Title: BT_3744 (OMP_b-brl_2 domain-containing protein), Bacteroides thetaiotaomicron

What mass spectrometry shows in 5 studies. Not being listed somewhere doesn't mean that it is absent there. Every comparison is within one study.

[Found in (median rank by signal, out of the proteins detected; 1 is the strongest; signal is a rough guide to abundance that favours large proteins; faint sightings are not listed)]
  cultured cells (Bacteroides thetaiotaomicron with Agathobacter rectalis): no. 150 of 2000 (1 study)
  cultured cells: no. 540 of 2000 (3 studies, 200 to 1300)

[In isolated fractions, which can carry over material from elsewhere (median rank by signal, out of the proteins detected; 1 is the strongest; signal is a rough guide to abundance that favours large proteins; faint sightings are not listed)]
  cultured cells, outer membrane vesicles: no. 64 of 760 (1 study)
  cultured cells, membranes: no. 250 of 3200 (1 study)

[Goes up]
  Bacteroides thetaiotaomicron VPI-5482 cultures in minimal medium; soy protein vs glucose as sole carbon source: 2.4× (n=3)

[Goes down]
  whole cells of Bacteroides thetaiotaomicron VPI-5482; BT1221 (G6PDH) deletion vs wild type: 3.9× (n=6)
  whole cells of Bacteroides thetaiotaomicron VPI-5482; rokA (glucokinase) deletion vs wild type: 2.8× (n=5)
  whole cells of Bacteroides thetaiotaomicron VPI-5482; rokA deletion in ppGpp0 background vs ppGpp0 alone: 2.1× (n=6)